**TfIIS, Transcription elongation factor S-II in Drosophila melanogaster**

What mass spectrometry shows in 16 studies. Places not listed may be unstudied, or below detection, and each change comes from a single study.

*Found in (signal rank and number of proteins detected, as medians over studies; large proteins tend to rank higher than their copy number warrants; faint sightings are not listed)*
• embryo | rank 480 of 1600 (1 study)
• testis | rank 1300 of 5700 (1 study)
• S2 cells (Drosophila melanogaster with Cricket paralysis virus) | rank 720 of 1400 (1 study)
• S2 cells | rank 740 of 1400 (1 study)
• preblastoderm embryo extract | rank 1000 of 2500 (1 study)
• S2R+ cells | rank 1500 of 4200 (1 study)
• prepupa | rank 2400 of 6900 (1 study)
• head | rank 2100 of 4600 (4 studies, 660 to 2700)
• larva | rank 2800 of 5100 (2 studies, 2200 to 3400)
• whole body | rank 3100 of 4900 (2 studies, 2100 to 4200)

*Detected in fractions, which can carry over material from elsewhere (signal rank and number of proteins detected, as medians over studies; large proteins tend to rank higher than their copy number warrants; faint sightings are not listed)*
• ovarian somatic cells, chromatin | rank 140 of 690 (1 study)
• L2-4 cells, soluble nuclear extract | rank 530 of 3800 (1 study)
• L2-4 cells, chromatin | rank 620 of 3400 (1 study)
• L2-4 cells, cytoplasm | rank 910 of 3300 (1 study)
• embryo, nucleus | rank 1100 of 3600 (1 study)

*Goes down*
• salm knockdown vs wild type, in indirect flight muscles of adult Drosophila melanogaster: 2.1× (n=2)